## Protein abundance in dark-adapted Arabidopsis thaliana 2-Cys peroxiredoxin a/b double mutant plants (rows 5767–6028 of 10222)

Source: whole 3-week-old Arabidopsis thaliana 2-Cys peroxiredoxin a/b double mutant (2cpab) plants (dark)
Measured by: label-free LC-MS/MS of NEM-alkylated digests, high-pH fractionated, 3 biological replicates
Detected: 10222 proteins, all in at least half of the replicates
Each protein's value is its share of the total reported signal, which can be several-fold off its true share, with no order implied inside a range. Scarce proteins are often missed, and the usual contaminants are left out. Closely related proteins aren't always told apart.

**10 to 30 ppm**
Gene	Protein
ABCG11	ABC transporter G family member 11
ABCI10	ABC transporter I family member 10
ACA11	Putative calcium-transporting ATPase 11, plasma membrane-type
ACBP1	Acyl-CoA-binding domain-containing protein 1
ACS10	Probable aminotransferase ACS10
ADT6	Arogenate dehydratase/prephenate dehydratase 6, chloroplastic
AGB1	GTP binding protein beta 1
AGD3	ADP-ribosylation factor GTPase-activating protein AGD3
AGO2	Protein argonaute 2
AL6	Alfin-like 6
ALA5	Probable phospholipid-transporting ATPase 5
allantoinase	Allantoinase
AP2M	AP-2 complex subunit mu
APF1	Aspartyl protease family protein 1
APUM2	Pumilio homolog 2
ASP4	Aspartate aminotransferase
At1g01170	At1g01170
At1g03280	TFIIE-alpha 1
At1g03760	Prefoldin chaperone subunit family protein
At1g04680	Probable pectate lyase 1
At1g06500	AT1G06500 protein
At1g07990	At1g07990/T6D22_5
At1g08220	ATPase complex subunit
At1g11905	Endoplasmic reticulum transmembrane protein
AT1G12650	rRNA biogenesis protein RRP36
AT1G20370	F14O10.3 protein
At1g21480	Exostosin family protein
At1g23280	Protein MAK16 homolog
At1g27030	2-oxoadipate dioxygenase/decarboxylase
At1g27752	Ubiquitin system component Cue protein
At1g28140	F3H9.20 protein
At1g28350	Tyrosine--tRNA ligase 2, cytoplasmic
At1g43690	At1g43690/F2J6_4
At1g45150	Alpha-1,6-mannosyl-glycoprotein 2-beta-N-acetylglucosaminyltransferase
At1g52540	Protein kinase superfamily protein
At1g55090	Glutamine-dependent NAD(+) synthetase
At1g58050	DExH-box ATP-dependent RNA helicase DExH4, chloroplastic
AT1G58110	Basic-leucine zipper (BZIP) transcription factor family protein
At1g60730	Probable aldo-keto reductase 5
At1g61690	At1g61690
At1g68930	Pentatricopeptide (PPR) repeat-containing protein
AT1G71840	Transducin family protein / WD-40 repeat family protein
At1g72020	TonB-dependent heme receptor A
At1g72740	MYB transcription factor
At1g73090	WD repeat protein
At1g73650	3-oxo-5-alpha-steroid 4-dehydrogenase (DUF1295)
At1g75340	Zinc finger C-x8-C-x5-C-x3-H type family protein
At1g76070	Uncharacterized protein At1g76070
At2g01220	Nucleotidylyl transferase superfamily protein
At2g15420	Myosin heavy chain-like protein
AT2G16595	Translocon-associated protein subunit alpha
At2g16870	Disease resistance protein (TIR-NBS-LRR class) family
AT2G17070	Eukaryotic translation initiation factor 3 subunit A
At2g28360	SIT4 phosphatase-associated family protein
At2g34300	Probable methyltransferase PMT25
At2g35900	Mal d 1-associated protein
At2g39750	Probable methyltransferase PMT11
At2g43110	At2g43110
At3g01590	glucose-6-phosphate 1-epimerase
At3g02930	Weak chloroplast movement under blue light protein (DUF827)
At3g04500	Putative RRM-containing protein
At3g06410	Zinc finger CCCH domain-containing protein 34
At3g07270	GTP cyclohydrolase 1
At3g10250	AT3G10250 protein
At3g13230	At3g13230
At3g15260	Probable protein phosphatase 2C 39
At3g16350	At3g16350
At3g17900	AT3g17900/MEB5_12
At3g18230	At3g18230
At3g19120	AT3g19120/MVI11_3
AT3G21540	Transducin family protein / WD-40 repeat family protein
At3g45310	Cysteine proteinases superfamily protein
At3g54440	beta-galactosidase
At3g56060	AT3g56060/F18O21_20
At3g56720	Pre-mRNA-splicing factor
At4g00560	NAD(P)-binding Rossmann-fold superfamily protein
AT4G02120	CTP synthase
At4g03180	rRNA-processing protein
At4g04190	Transmembrane protein
At4g06599	Ubiquitin-like domain-containing CTD phosphatase
At4g10360	AT4G10360 protein
At4g12130	Putative transferase At4g12130, mitochondrial
At4g13590	GDT1 family protein
AT4G20720	Dentin sialophosphoprotein-like protein
At4g22300	Probable carboxylesterase SOBER1-like
At4g23895	Nucleoside diphosphate kinase
At4g24200	Transcription elongation factor (TFIIS) family protein
At4g24730	Manganese-dependent ADP-ribose/CDP-alcohol diphosphatase
AT4G26620	Sucrase-like protein
At4g28200	At4g28200
At4g32680	Transmembrane protein
At4g33380	AT4g33380/F17M5_140
At4g34215	Probable carbohydrate esterase At4g34215
At4g39840	Cell wall integrity/stress response component-like protein
At5g06830	CDK5RAP3 protein homolog
At5g17000	2-alkenal reductase [NAD(P)(+)]
At5g18430	GDSL esterase/lipase At5g18430
At5g19850	Alpha/beta-Hydrolases superfamily protein
At5g26760	Putative RNA polymerase II subunit B1 CTD phosphatase RPAP2 homolog
At5g26850	Protein EFR
At5g27220	Frigida-like protein
At5g37590	Tetratricopeptide repeat (TPR)-like superfamily protein
AT5G38840	Kanadaptin-like protein
At5g47940	40S ribosomal protein S27
At5g59480	Haloacid dehalogenase-like hydrolase (HAD) superfamily protein
At5g61310	Probable cytochrome c oxidase subunit 5C-3
At5g63670	Transcription elongation factor SPT4 homolog 2
At5g65490	Protein ecdysoneless homolog
At5g65685	UDP-Glycosyltransferase superfamily protein
At5g66290	BLOC-1-related complex subunit 5
ATR	non-specific serine/threonine protein kinase
AUG7	AUGMIN subunit 7
B'BETA	Serine/threonine protein phosphatase 2A 57 kDa regulatory subunit B' beta isoform
BLOS1	Biogenesis of lysosome-related organelles complex 1 subunit 1
BPL2	RNA-binding (RRM/RBD/RNP motifs) family protein
BZIP68	bZIP transcription factor 68
CAF1-10	Probable CCR4-associated factor 1 homolog 10
CBSCBSPB1	CBS domain-containing protein CBSCBSPB1
CESA7	Cellulose synthase A catalytic subunit 7 [UDP-forming]
CGLD27	Protein CONSERVED IN THE GREEN LINEAGE AND DIATOMS 27, chloroplastic
CHMP1A	ESCRT-related protein CHMP1A
CKB3	Casein kinase II subunit beta
CKL12	Casein kinase 1-like protein 12
CKL8	Casein kinase 1-like protein 8
CPK26	Calcium-dependent protein kinase 26
CPK5	Calcium-dependent protein kinase 5
CSD3	Superoxide dismutase [Cu-Zn] 3
CSLE1	Cellulose synthase-like protein E1
CTF18	P-loop containing nucleoside triphosphate hydrolases superfamily protein
CTN	Splicing factor Cactin
CYP71B5	Cytochrome P450 71B5
CYP95	Peptidyl-prolyl cis-trans isomerase CYP95
CYP96A12	AT4g39510/F23K16_140
DBR4	Double-stranded RNA-binding protein 4
DGS1	Protein DGS1, mitochondrial
DL4530C	Neurofilament heavy protein
DPMS1	Dolichol-phosphate mannosyltransferase subunit 1
DRB2	Double-stranded RNA-binding protein 2
ELF5A-1	Eukaryotic translation initiation factor 5A-1
EMB1873	Porphyromonas-type peptidyl-arginine deiminase family protein
EMB2453	Tetratricopeptide repeat (TPR)-like superfamily protein
EMB3120	Uncharacterized protein At3g14900
EPSIN3	Clathrin interactor EPSIN 3
EREL1	PX domain-containing protein EREL1
ERF1-3	Eukaryotic peptide chain release factor subunit 1-3
ERF9	Ethylene-responsive transcription factor 9
EXO70F1	Exocyst subunit Exo70 family protein
Expansin	Expansin-A11
F18B3.70	Esterase/lipase/thioesterase family protein
F24B22.160	Late embryogenesis abundant (LEA) hydroxyproline-rich glycoprotein family
FAD2	Delta(12)-fatty-acid desaturase
FATB	Palmitoyl-acyl carrier protein thioesterase, chloroplastic
FIP1[V]	FIP1[V]-like protein
FLA10	Fasciclin-like arabinogalactan protein 10
FUT4	Probable fucosyltransferase 4
GAMMACAL2	Gamma carbonic anhydrase-like 2, mitochondrial
GET3C	ATPase GET3C
GGH1	Gamma-glutamyl hydrolase 1
GNAT7	GCN5-related N-acetyltransferase 7, chloroplastic
GPX3	Probable glutathione peroxidase 3, mitochondrial
GSTF11	Glutathione S-transferase F11
HDA19	Histone deacetylase 19
HDA6	Histone deacetylase 6
HMGB10	High mobility group B protein 10
HMGB5	High mobility group B protein 5
HRF1	HRF1 protein
HSP70-16	Heat shock 70 kDa protein 16
HTD1	Protein HEAT STRESS TOLERANT DWD 1
HY5-homolog	BZip transcription factor AtbZip64
IMK2	Probably inactive leucine-rich repeat receptor-like protein kinase IMK2
IMK3	Probable leucine-rich repeat receptor-like protein kinase IMK3
IMPA9	Importin subunit alpha-9
IRX9H	Probable beta-1,4-xylosyltransferase IRX9H
ISA3	Isoamylase 3, chloroplastic
KIN13B	Kinesin-like protein KIN-13B
LPXC1	Probable UDP-3-O-acyl-N-acetylglucosamine deacetylase 1, mitochondrial
LSM3B	Sm-like protein LSM3B
LTO1	NAD(P)H dehydrogenase (Quinone)s
MAJ23.60	aminoacyl-tRNA hydrolase
MDC12.23	Zinc finger C-x8-C-x5-C-x3-H type family protein
MIP1	MND1-interacting protein 1
MLO2	MLO-like protein 2
MLP2	Major latex homologue type2
MLP31	MLP-like protein 31
MNM1	Protein METABOLIC NETWORK MODULATOR 1
MORF6	Multiple organellar RNA editing factor 6, mitochondrial
MPA24.10	oxoglutarate dehydrogenase (succinyl-transferring)
MQD19.5	rRNA-processing protein EFG1
MRO11.20	At5g23760
MSRA5	Peptide methionine sulfoxide reductase A5
MUG13.24	DNA repair REX1-B protein
MUP24.1	Threonylcarbamoyl-AMP synthase
MUR3	Xyloglucan galactosyltransferase MUR3
NAP1	Protein NAP1
ND4	NADH-ubiquinone oxidoreductase chain 4
NET1D	Protein NETWORKED 1D
NFD2	Protein NUCLEAR FUSION DEFECTIVE 2
NIA1	Nitrate reductase [NADH] 1
NOV	Protein NO VEIN
NRB4	Mediator of RNA polymerase II transcription subunit 15a-like protein
NSH3	Nucleoside hydrolase 3
NUDT15	Nudix hydrolase 15, mitochondrial
NUDT16	Nudix hydrolase 16, mitochondrial
NUF2	Kinetochore protein NUF2 homolog
NUP155	Nuclear pore complex protein NUP155
OFUT39	O-fucosyltransferase 39
ORP3B	Oxysterol-binding protein-related protein 3B
OSB4	Protein OSB4, chloroplastic
PABN3	Polyadenylate-binding protein 3
PBL11	Probable serine/threonine-protein kinase PBL11
PBS1	Serine/threonine-protein kinase PBS1
PCR8	Protein PLANT CADMIUM RESISTANCE 8
PER3	Peroxidase 3
PER63	Peroxidase 63
PHL	Protein PHYTOCHROME-DEPENDENT LATE-FLOWERING
PIL5	Phytochrome interacting factor 3-like 5
PRL1	Protein pleiotropic regulatory locus 1
PRS1	Ribose-phosphate pyrophosphokinase 1, chloroplastic
PTI11	PTI1-like tyrosine-protein kinase 1
PTI12	PTI1-like tyrosine-protein kinase 2
PURU1	Formyltetrahydrofolate deformylase 1, mitochondrial
QC	Glutaminyl cyclase
RABA5C	Ras-related protein RABA5c
RABG3B	Ras-related protein RABG3b
RECA	DNA repair protein recA homolog 1, chloroplastic
REIL1	Cytoplasmic 60S subunit biogenesis factor REI1 homolog 1
RPA2A	Replication protein A 32 kDa subunit A
RPL34	Large ribosomal subunit protein bL34c
RPN1B	26S proteasome non-ATPase regulatory subunit 2 homolog B
RPP13	Disease resistance protein RPP13
RPS17B	Small ribosomal subunit protein eS17y
RPT6A	26S proteasome regulatory subunit 8 homolog A
RTM2	Protein RESTRICTED TEV MOVEMENT 2
SAE2	SUMO-activating enzyme subunit 2
SBT1.5	Subtilisin-like protease SBT1.5
SEC13A	Protein transport protein SEC13 homolog A
SEC23B	Protein transport protein SEC23 B
SEC5B	Exocyst complex component SEC5
SIA1	Sialyltransferase-like protein 1
SMEK1	At3g06670/T8E24.10
SMG7	Telomerase activating protein Est1
SMP2	Pre-mRNA-splicing factor SLU7-B
SSP5	At5g11860
SUMO1	Small ubiquitin-related modifier 1
SYP21	Syntaxin-21
T16O11.15	At3g08910
T9C5.90	Uncharacterized protein T9C5.90
TBR	Protein trichome birefringence
TET3	Tetraspanin-3
THAL	Protein THALLO
TIM21	Probable mitochondrial import inner membrane translocase subunit TIM21
TUBB1	Tubulin beta-1 chain
UBA2B	UBP1-associated protein 2B
UBP1C	Oligouridylate-binding protein 1C
UGT75C1	UDP-glycosyltransferase 75C1
VOZ2	Transcription factor VOZ2
VPS37-2	Vacuolar protein-sorting-associated protein 37 homolog 2
VPS39	Vacuolar sorting protein 39
WAK2	Wall-associated receptor kinase 2
WAKL11	Putative wall-associated receptor kinase-like 11
XRN3	5'-3' exoribonuclease 3
YAO	U3 snoRNP-associated protein-like YAO